Rattus norvegicus Dicer1, Endoribonuclease Dicer [E9PU15]

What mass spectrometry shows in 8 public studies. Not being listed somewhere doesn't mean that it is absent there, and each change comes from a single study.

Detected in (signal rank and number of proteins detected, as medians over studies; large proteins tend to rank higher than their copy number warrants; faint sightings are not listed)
• prostate — rank 680 of 3900 (1 study)
• primitive heart tube — rank 1500 of 7100 (1 study)
• heart primordium — rank 1600 of 7200 (1 study)
• cultured neuronal cells — rank 1800 of 6300 (1 study)
• INS-1E cells — rank 4200 of 10000 (1 study)
• NR8383 cells — rank 3900 of 6000 (1 study)

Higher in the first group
• Tbx18 transduction vs GFP transduction [neonatal rat ventricular myocytes in culture]: 1.3× (n=5)

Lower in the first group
• 7-day myotubes vs undifferentiated myoblasts [membrane-enriched fraction of rat L6 myoblast cell line differentiated into myotubes]: 1.6× (n=3)

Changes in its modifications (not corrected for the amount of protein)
• S1624 phosphorylation (E9PU15): cyclosporine A (3 days) vs saline vehicle [kidney of Wistar rats]: 1.4× higher (n=4)